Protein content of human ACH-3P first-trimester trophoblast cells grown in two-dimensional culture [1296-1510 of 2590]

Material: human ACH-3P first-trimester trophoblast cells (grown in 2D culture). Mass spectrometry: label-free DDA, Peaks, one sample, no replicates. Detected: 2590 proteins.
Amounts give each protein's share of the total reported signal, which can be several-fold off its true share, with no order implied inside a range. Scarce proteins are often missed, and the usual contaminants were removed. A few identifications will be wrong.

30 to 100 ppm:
Cyclin N-terminal domain-containing protein (A0A6Q8PFP0); ABI1; ACO1; ACTL6A; ADH5; AGPS; AK1; ALDH9A1; ANP32A; ANXA11; AP1B1; AP1G1; AP2A2; ARCN1; ARL1; ARPC5L; ATAD1; ATP5F1D; BAG6; BIN1; CBX5; CCDC47; CD99; CEBPB; CHMP4A; CIAPIN1; CKS1B.
CKS2; CNIH4; CNOT9; CRTAP; CSTF1; CTNNA2; CTNNBL1; CUL2; DDX6; DLST; DNAJA3; DPYSL2; DUSP3; EEF1E1; EFHD1; ENPEP; EPS15L1; EXOC4; DUF3456 domain-containing protein (F8W031); FAH; FAM120A; FERMT2; GBE1; GGCT; GLOD4; GNAS; GOLGA2.
GSE1; GSTK1; GTF2F1; Peptidase M24 domain-containing protein (H0YIN7); H3-4; HCFC1; HGS; HK2; HNRNPUL2; HSPA1L; ILVBL; INTS3; ITPA; KPNA4; LEMD2; LIG3; LIN28A; LIN7A; LIN7C; LRRC1; LSM3; MAN2A1; MBD3; MESD; MFAP1; MIA2; MME.
MMP14; MOB1A; MOV10; MPRIP; MRPL13; MRPS34; MRPS9; MSH2; MYO9B; NAA10; NAPA; NAPG; NCOA5; NEK9; NIF3L1; NIT2; NOB1; NOC4L; NOP9; NPM3; NPTN; NQO1; NRBP1; NUDT2; NUP107; NUP153; NUP160.
NUP58; NUP98; OPA1; OSBPL9; PC; PCYOX1; PDCL3; PDHA1; PDHB; PDS5A; PDS5B; PEPD; PES1; PEX19; PFDN1; PFDN2; PITRM1; PMM2; POLR2A; POLR2B; PPAT; PPIG; PPIL1; PPP2R2B; PPP2R2D; PRPF3; PRPF6.
PSAP; PSMD10; PTCD3; PTPA; PTPN1; PUF60; RAB2B; RAB8A; RALA; RANBP6; RBM23; RBMXL2; RBMXL3; RECQL; RFC5; RHOA; RHOC; RPL30; RPS6KA4; S100A16; SACM1L; SBDS; SCAF8; SCFD1; SDHB; SERBP1; SFN.
SIN3A; SLC25A11; SLC44A2; SLC5A6; SMAP1; SMARCD2; SMNDC1; SOD2; SP100; SPCS1; SPCS2; SPTLC1; SRSF12; SRSF5; SRSF8; SRSF9; STK10; STK26; STMN2; STT3B; SUPT5H; SUPT6H; SYNJ2BP; SYNJ2BP-COX16; SYPL1; TBCE; TEAD3.
TFAM; THBS1; THOC2; TMEM205; TMTC3; TNPO3; TOMM34; TPBG; TPD52L2; TUBB3; TXNDC12; UBA6; UBE2K; UBLCP1; UGDH; UTP4; VAT1; VPS25; VPS4B; WDR36; XRCC1; YTHDF2; YWHAH; ZC3H14; ZC3H18; ZNRD2.